Protein THEM6 (CG4666) in Drosophila melanogaster

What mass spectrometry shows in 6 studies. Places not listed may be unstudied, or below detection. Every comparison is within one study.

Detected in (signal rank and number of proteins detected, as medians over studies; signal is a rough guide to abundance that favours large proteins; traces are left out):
whole body: rank 1000 of 4300 (2 studies, 780 to 1200)
prepupa: rank 1800 of 6900 (1 study)
larva: rank 2200 of 5100 (2 studies, 1900 to 2400)
head: rank 2800 of 5800 (2 studies, 2000 to 3700)

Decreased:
dissected guts of adult male Drosophila melanogaster | P. entomophila infection (16 h) vs uninfected | 1.5-fold (n=5)
dissected guts of adult female Drosophila melanogaster | P. entomophila infection (16 h) vs uninfected | 1.5-fold (n=5)
whole third instar Drosophila melanogaster larvae | POLγ exonuclease-deficient mtDNA mutator vs tamas wild-type control | 1.8-fold (n=4)